17-Methylstearic acid

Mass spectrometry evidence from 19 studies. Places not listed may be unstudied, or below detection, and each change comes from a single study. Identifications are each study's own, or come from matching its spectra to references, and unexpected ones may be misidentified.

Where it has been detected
blood plasma (Homo sapiens) [5 studies]
feces (Homo sapiens) [3 studies]
blood serum (Mus musculus) [3 studies]
blood serum (Homo sapiens) [2 studies]
lung (Mus musculus) [2 studies]
cecal contents (Mus musculus) [2 studies]
blood plasma (Mus musculus) [2 studies]
feces (microbial community with Homo sapiens) [2 studies]
scalp (Homo sapiens) [1 study]
liver (Homo sapiens) [1 study]
thyroid (Homo sapiens) [1 study]
cecal contents (Mus musculus with Clostridioides difficile) [1 study]
blood (Mus musculus) [1 study]

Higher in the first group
30 h after C. difficile challenge vs before challenge [cecal content of cefoperazone-treated adult C57BL/6 mice]: 1.7× (n=7)
129S1 vs C57BL/6J [cecal contents of male 129S1 mice fed a high-fat diet vs cecal contents of male C57BL/6J mice fed a high-fat diet]: 2.9× (n=6)
129S6 vs C57BL/6J [cecal contents of male 129S6 mice fed a high-fat diet vs cecal contents of male C57BL/6J mice fed a high-fat diet]: 2.4× (n=6)

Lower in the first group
db/db diabetic vs db/m control, both at daytime (ZT5) [EDTA blood plasma of 10-month-old male db/db mice vs EDTA blood plasma of 10-month-old male db/m mice]: 1.7× (n=4)
8% hypoxia for 2 days vs normoxia [serum of mice]: 1.7× (n=8)